# Ribosomal oxygenase 1 (riox1), Danio rerio [A3KP59]

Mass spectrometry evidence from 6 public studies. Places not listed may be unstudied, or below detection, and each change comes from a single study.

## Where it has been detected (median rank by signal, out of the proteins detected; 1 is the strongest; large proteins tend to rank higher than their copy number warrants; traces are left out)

• liver | #2300 of 5200 (1 study)
• embryo | #3000 of 7700 (1 study)
• PAC2 cells | #3100 of 6400 (1 study)
• sperm | #2900 of 4700 (1 study)
• larval trunk | #3200 of 5700 (1 study)
• larva | #4000 of 6000 (1 study)

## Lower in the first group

• day 18 (early stationary phase) vs day 7 (mid-exponential phase), in zebrafish PAC2 embryonic cell line cultured cells: 1.7× (n=3)